Homo sapiens Structural maintenance of chromosomes protein 1A (SMC1A) (entries 1 to 264 of 1058)

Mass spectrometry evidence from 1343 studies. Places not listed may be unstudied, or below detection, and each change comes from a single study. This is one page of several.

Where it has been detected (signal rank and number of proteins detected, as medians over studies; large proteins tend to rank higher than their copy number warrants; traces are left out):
embryoid bodies; #33 of 7200 (1 study)
cervical squamous cell carcinoma cells; #34 of 6300 (1 study)
RC-K8 cells; #40 of 7800 (1 study)
NCI-H929 cells; #65 of 8500 (1 study)
OCI-Ly1 cells; #67 of 7900 (1 study)
stem cell-derived cerebral organoids; #57 of 5600 (1 study)
GSC456 glioblastoma stem cells; #69 of 7000 (1 study)
NALM-6 cells; #76 of 8100 (1 study)
MCF7 and T47D cells; #74 of 7400 (1 study)
TEX cells; #71 of 6800 (1 study)
SNU-C5 cells (Homo sapiens with Escherichia coli); #84 of 9100 (1 study)
SNU-C5 cells; #81 of 8000 (1 study)
iPSC-derived neuronal cells; #80 of 7600 (1 study)
iPSC-derived neural cells; #84 of 8300 (1 study)
JJN-3 cells; #90 of 8400 (1 study)
MEL202 R625G-DEG cells; #95 of 7900 (1 study)
MOLT-4 cells; #81 of 5600 (2 studies, 42 to 120)
ovarian clear cell carcinoma cells; #85 of 6100 (1 study)
CHME3 cells; #74 of 3800 (1 study)
SNU-423 cells; #100 of 6600 (1 study)
osteosarcoma cells; #110 of 7100 (1 study)
KM12L4a cells; #99 of 5600 (1 study)
HaCaT cells (Homo sapiens with Human alphaherpesvirus 1); #100 of 5800 (1 study)
1BR3-hTERT cells; #120 of 7400 (1 study)
U1 cells (Homo sapiens with Human immunodeficiency virus 1); #110 of 6400 (1 study)
NCI-H1568 cells; #140 of 7200 (1 study)
KBM-7 cells; #140 of 7500 (1 study)
MDA-MB-231-LM2 cells; #120 of 5600 (1 study)
renal proximal tubular epithelial cells (Homo sapiens with BK polyomavirus); #150 of 7500 (1 study)
giant cell tumor of bone cells; #150 of 7000 (1 study)
renal proximal tubular epithelial cells; #160 of 7500 (1 study)
acute myeloid leukemia cells; #120 of 4300 (1 study)
KMS-34 cells; #130 of 4700 (1 study)
fibroblasts (Homo sapiens with Human betaherpesvirus 5); #160 of 6900 (1 study)
293T cells (Homo sapiens with Severe acute respiratory syndrome coronavirus 2); #170 of 7600 (1 study)
Huh7 cells (Homo sapiens with MERS coronavirus); #170 of 6900 (1 study)
N/TERT-1 keratinocytes; #180 of 6900 (1 study)
KYSE-270 cells; #200 of 8300 (1 study)
Hep3B2.1-7 cells; #180 of 6600 (1 study)
CD34+ hematopoietic stem/progenitor cells; #190 of 7000 (1 study)
Huh7 cells (Homo sapiens with SARS coronavirus); #180 of 6500 (1 study)
A549-hACE2 cells (Homo sapiens with Severe acute respiratory syndrome coronavirus 2); #190 of 6700 (1 study)
A549-hACE2 cells; #190 of 6700 (1 study)
urothelial cells (Homo sapiens with BK polyomavirus); #200 of 7500 (1 study)
urothelial cells; #210 of 7500 (1 study)
LNCaP AI cells; #200 of 6700 (1 study)
HK-2 cells (Homo sapiens with Severe acute respiratory syndrome coronavirus 2); #160 of 4300 (1 study)
D283 Med cells; #250 of 9600 (1 study)
A549 cells (Homo sapiens with Simian adenovirus Y25 with Severe acute respiratory syndrome coronavirus 2); #210 of 6400 (1 study)
cancer cell lines; #220 of 6900 (2 studies, 180 to 260)
pleura; #200 of 5500 (1 study)
iPSC-derived midbrain progenitor cells; #220 of 6700 (1 study)
K029A cells; #220 of 6600 (1 study)
CD8+ T cell clones; #150 of 2800 (1 study)
fibroblasts (Homo sapiens with Murine respirovirus); #240 of 7300 (1 study)
HLE-B3 cells; #200 of 4600 (1 study)
synovial membrane; #240 of 7000 (1 study)
OMM2.3 cells; #170 of 3300 (1 study)
nasal mucosa; #190 of 4000 (1 study)
SW480 and SW620 cells; #180 of 3700 (1 study)
COR-L24 cells; #280 of 8500 (1 study)
RD cells (Homo sapiens with Enterovirus A71); #160 of 2600 (1 study)
embryonic stem cells; #260 of 7100 (6 studies, 69 to 1600)
HFFF-TERT fibroblasts (Homo sapiens with Vaccinia virus); #260 of 6900 (2 studies, 170 to 350)
TIG-3 cells; #260 of 6700 (1 study)
naive pluripotent stem cells; #210 of 4300 (1 study)
peripheral blood mononuclear cells; #240 of 5900 (5 studies, 72 to 1400)
NBL-S cells; #200 of 3900 (1 study)
Ewing sarcoma xenograft tumors (Homo sapiens with Mus musculus); #240 of 5600 (1 study)
PeTa cells; #190 of 3700 (1 study)
A549 cells (Homo sapiens with Human adenovirus C serotype 5); #240 of 5600 (1 study)
KCNR cells; #300 of 8700 (1 study)
iPSC-derived cardioids; #220 of 4600 (1 study)
MAST109 cells; #310 of 8700 (1 study)
CD4+CCR6+ T cells; #240 of 5000 (1 study)
Caco-2 cells (Homo sapiens with Severe acute respiratory syndrome coronavirus 2); #240 of 5100 (4 studies, 120 to 440)
HFFF-TERT fibroblasts; #280 of 6900 (2 studies, 180 to 370)
Flp-In T-REx 293 cells; #310 of 8300 (1 study)
T2 cells; #230 of 4700 (1 study)
TT cells; #310 of 8100 (1 study)
proximal tubular epithelial cells; #280 of 6400 (1 study)
HFFF-TERT fibroblasts (Homo sapiens with Human betaherpesvirus 5); #290 of 7000 (2 studies, 220 to 360)
GP2d cells; #270 of 6200 (1 study)
Mast97 cells; #330 of 8700 (1 study)
1321N1 cells; #370 of 11000 (1 study)
A673 cells; #280 of 5900 (2 studies, 250 to 310)
NLF cells; #220 of 3600 (1 study)
CHP-212 cells; #160 of 1900 (1 study)
MDA-MB-468 cells; #280 of 5600 (5 studies, 200 to 860)
retinal pigment epithelium; #320 of 7100 (1 study)
Huh7 cells (Homo sapiens with Severe acute respiratory syndrome coronavirus 2); #290 of 5900 (2 studies, 190 to 400)
SEM cells; #350 of 8100 (1 study)
iPSC-derived retinal pigment epithelium; #340 of 7600 (1 study)
SK-N-BE(2) cells (Homo sapiens with Human alphaherpesvirus 3); #300 of 5600 (1 study)
mesangial cells; #340 of 6800 (1 study)
HEK293T cells (Homo sapiens with Human immunodeficiency virus 1); #120 of 800 (1 study)
SK-N-SH cells (Homo sapiens with Severe acute respiratory syndrome coronavirus 2); #280 of 4600 (1 study)
LNCaP-abl cells; #180 of 1900 (1 study)
RS4;11 cells; #320 of 5800 (1 study)
luminal progenitor cells; #320 of 5800 (1 study)
C-28/I2 cells; #270 of 3800 (1 study)
peripheral blood leukemia cells; #320 of 5600 (3 studies, 280 to 350)
SiHa cells (Homo sapiens with Human papillomavirus type 16); #270 of 3900 (1 study)
peripheral blood AML blasts; #320 of 5500 (1 study)
ME-1 cells; #330 of 5800 (1 study)
vertebra bone marrow; #320 of 5400 (1 study)
right atrial appendage; #280 of 3900 (1 study)
AC16 cells (Homo sapiens with Severe acute respiratory syndrome coronavirus 2); #290 of 4400 (1 study)
MD55A3 cells; #390 of 7700 (1 study)
ventricular zone; #230 of 2600 (1 study)
WaGa cells (Homo sapiens with Merkel cell polyomavirus); #290 of 4200 (1 study)
HSMM-C3 cells; #290 of 4100 (1 study)
gastric cancer cell lines; #390 of 7500 (1 study)
ML-2 cells; #350 of 5800 (1 study)
Panc 10.05 cells; #350 of 5500 (1 study)
SU.86.86 cells; #420 of 7900 (1 study)
pelvis bone marrow; #350 of 5500 (1 study)
lymphoblastoid cells; #280 of 3600 (2 studies, 200 to 370)
Kasumi-1 cells; #320 of 4500 (3 studies, 140 to 630)
naive T cells; #350 of 5400 (1 study)
JeKo-1 cells; #360 of 5500 (1 study)
THP-1 macrophages (Homo sapiens with Vaccinia virus); #410 of 7200 (1 study)
LS180 cells; #510 of 11000 (1 study)
telencephalic organoids; #380 of 5900 (1 study)
SET-2 cells; #380 of 5900 (1 study)
low-grade serous ovarian cancer cells; #290 of 3400 (1 study)
RH36 cells; #330 of 4300 (1 study)
cultured cancer cells; #460 of 8300 (1 study)
PL-21 cells; #380 of 5700 (1 study)
Burkitt lymphoma tumor; #350 of 4900 (1 study)
pelvis; #380 of 5400 (1 study)
testis; #390 of 5700 (1 study)
NB4 cells; #360 of 4900 (2 studies, 360 to 370)
T-ALL cells; #360 of 4800 (2 studies, 130 to 590)
brain organoids (Homo sapiens with Oropouche virus); #380 of 5200 (1 study)
EOL-1 cells; #400 of 5900 (1 study)
U937 cells; #380 of 5400 (6 studies, 53 to 480)
fibroblasts (Homo sapiens with human cytomegalovirus); #430 of 6600 (1 study)
HFFF-TERT fibroblasts (Homo sapiens with human cytomegalovirus); #400 of 5800 (1 study)
PLB-985 cells; #410 of 5900 (1 study)
Mono-Mac-6 cells; #410 of 6000 (1 study)
RPMI-8226 cells; #370 of 4900 (3 studies, 150 to 1200)
MKL-1 cells (Homo sapiens with Merkel cell polyomavirus); #330 of 3900 (1 study)
medulloblastoma; #470 of 7700 (2 studies, 380 to 560)
OCI-AML2 cells; #390 of 5200 (2 studies, 360 to 410)
HBLAK cells; #260 of 2400 (1 study)
MDA-MB-435 cells; #240 of 2000 (1 study)
BT-549 cells; #410 of 5900 (4 studies, 300 to 1700)
memory T cells; #400 of 5500 (1 study)
HEL92.1.7 cells; #410 of 5800 (1 study)
pancreatic neuroendocrine neoplasm; #450 of 7000 (1 study)
HPB-ALL cells; #310 of 3200 (1 study)
A549-ACE2 cells; #410 of 5700 (3 studies, 120 to 1500)
OCI-AML5 cells; #420 of 5900 (1 study)
breast cell lines; #270 of 2300 (1 study)
SH-SY5Y cells; #460 of 7100 (16 studies, middle half 210 to 830)
induced regulatory T cells; #330 of 3500 (1 study)
HCCLM3 cells; #420 of 5800 (1 study)
tumor; #440 of 6200 (1 study)
293T cells; #410 of 5400 (2 studies, 180 to 640)
Hs 578T cells; #420 of 5600 (2 studies, 220 to 620)
SF188 cells; #290 of 2800 (1 study)
SK-MEL-239 cells; #380 of 4700 (1 study)
stem cell-derived cardiomyocyte aggregates; #360 of 4000 (1 study)
A549-ACE2 cells (Homo sapiens with Severe acute respiratory syndrome coronavirus 2); #430 of 5700 (3 studies, 150 to 1500)
OCI cells; #310 of 2900 (1 study)
thymus; #320 of 3100 (1 study)
MM6 cells; #440 of 5900 (1 study)
HL-60 cells; #430 of 5400 (5 studies, 120 to 1900)
vertebra; #450 of 5700 (1 study)
HFFF2 cells (Homo sapiens with Human betaherpesvirus 5); #490 of 6800 (1 study)
SaOS-2 cells; #500 of 7000 (1 study)
92-1 cells; #330 of 2900 (1 study)
iPSC-derived cardiac cells; #500 of 6800 (1 study)
HEK293 Flp-In cells; #560 of 8400 (1 study)
tumor pericytes; #460 of 5600 (1 study)
CD4+ T cells; #440 of 5200 (4 studies, 250 to 850)
CD34+ bone marrow cells; #400 of 4100 (1 study)
OCI-AML3 cells; #410 of 4300 (3 studies, 360 to 930)
pancreatic duct-like organoids; #450 of 5200 (2 studies, 430 to 480)
medulloblastoma tumor; #580 of 8300 (1 study)
ERα-CALUX cells; #440 of 4700 (1 study)
conventional CD4+ T cells; #350 of 3000 (1 study)
activated CD4+ T cells; #380 of 3400 (1 study)
osteoblasts; #550 of 7100 (1 study)
skin-derived mast cells; #420 of 4100 (1 study)
Caco-2 cells; #470 of 5200 (5 studies, 330 to 1200)
regulatory T cells; #370 of 3100 (1 study)
ALL-SIL cells; #380 of 3300 (1 study)
SKM-1 cells; #510 of 6000 (1 study)
adipose tissue mast cells; #360 of 3000 (1 study)
bone marrow stromal stem cells; #410 of 3700 (1 study)
CD3+ T cells; #370 of 3100 (1 study)
iPS cells; #390 of 3400 (5 studies, 250 to 1300)
KG-1 cells; #520 of 6000 (1 study)
SD-1 cells; #510 of 5700 (1 study)
iPSC-derived podocytes; #390 of 3400 (1 study)
SW1463 cells; #630 of 8600 (1 study)
LS1034 cells; #610 of 7900 (1 study)
SKOV3-IP1 cells; #540 of 6300 (1 study)
VM-Cub-1 cells; #340 of 2400 (1 study)
LOUCY cells; #420 of 3600 (1 study)
peripheral blood leukocytes; #440 of 4100 (1 study)
Ishikawa cells; #510 of 5400 (2 studies, 120 to 910)
kidney tubular epithelial cells; #680 of 9200 (1 study)
pericytes (Homo sapiens with Severe acute respiratory syndrome coronavirus 2); #570 of 6500 (1 study)
H9 embryonic stem cells; #480 of 4600 (1 study)
HFFF2 cells; #590 of 6700 (1 study)
OMM2.5 cells; #420 of 3400 (1 study)
iPSC-derived astrocytes (Homo sapiens with JC polyomavirus); #630 of 7600 (1 study)
KARPAS-45 cells; #420 of 3400 (1 study)
double-positive cells; #550 of 5800 (1 study)
pericytes (Homo sapiens with Human immunodeficiency virus 1 with Severe acute respiratory syndrome coronavirus 2); #580 of 6500 (1 study)
KG-1a cells; #570 of 6000 (1 study)
P12-ICHIKAWA cells; #430 of 3300 (1 study)
AML cells; #570 of 6000 (3 studies, 470 to 2900)
MOLT-16 cells; #430 of 3400 (1 study)
skin mast cells; #400 of 2900 (1 study)
skin tumor; #600 of 6500 (1 study)
skull bone marrow; #490 of 4300 (1 study)
pericytes; #600 of 6500 (1 study)
BxPC-3 cells; #430 of 3300 (3 studies, 430 to 730)
PNT1A cells; #540 of 5300 (1 study)
prostate cancer cells; #510 of 4500 (4 studies, 300 to 970)
UT-7 cells; #580 of 5900 (1 study)
neural stem cell spheroids; #390 of 2600 (1 study)
astrocytes (Homo sapiens with Human immunodeficiency virus 1 with Severe acute respiratory syndrome coronavirus 2); #580 of 5600 (1 study)
GAMG cells; #650 of 7000 (2 studies, 570 to 730)
SUM159PT cells; #580 of 5600 (5 studies, 160 to 1500)
OECM-1 cells; #640 of 6700 (1 study)
pluripotent stem cell-derived neurons; #500 of 4100 (1 study)
T-REx-293 cells; #660 of 7100 (2 studies, 400 to 920)
Flp-In 293 cells; #690 of 7700 (1 study)
kidney tubulointerstitium; #650 of 6800 (1 study)
SW1710 cells; #400 of 2500 (1 study)
spleen; #460 of 3200 (1 study)
induced pluripotent stem cells; #670 of 7000 (20 studies, middle half 480 to 1200)
B-ALL cells; #340 of 1800 (1 study)
neurons; #610 of 5800 (1 study)
low-density neutrophils; #460 of 3200 (1 study)
HEK293T cells; #570 of 4900 (49 studies, middle half 350 to 940)
PEER cells; #480 of 3400 (1 study)
22Rv1 cells; #590 of 5100 (9 studies, middle half 260 to 1000)
451Lu cells; #520 of 4000 (1 study)
placenta barrier model; #700 of 7000 (1 study)
UPMD2 cells; #470 of 3200 (1 study)
HEK293 cells; #620 of 5500 (52 studies, middle half 360 to 900)
HSB-2 cells; #480 of 3300 (1 study)
femoral artery; #510 of 3600 (1 study)
A549 cells (Homo sapiens with Influenza A virus); #710 of 7100 (4 studies, 290 to 1700)
LUHMES cells; #580 of 4700 (2 studies, 350 to 810)
QBI-293 cells; #710 of 7000 (1 study)
placental villi (Homo sapiens with Zika virus); #480 of 3200 (1 study)
CCRF-CEM cells; #520 of 3600 (1 study)
RKO cells; #630 of 5200 (9 studies, middle half 360 to 680)
Merkel cell carcinoma xenograft tumor (Homo sapiens with Mus musculus); #900 of 11000 (1 study)
SW1990 cells; #730 of 7000 (1 study)
A549 cells; #690 of 6200 (29 studies, middle half 410 to 1400)
MDA-MB-231 cells; #580 of 4500 (37 studies, middle half 410 to 1100)
midbrain organoids; #580 of 4400 (2 studies, 250 to 910)
VL-17A cells; #690 of 6100 (1 study)
DKFZ-BT66 cells; #670 of 5700 (1 study)
PEO1 cells; #700 of 6300 (1 study)
low-grade serous ovarian carcinoma cell lines; #660 of 5500 (1 study)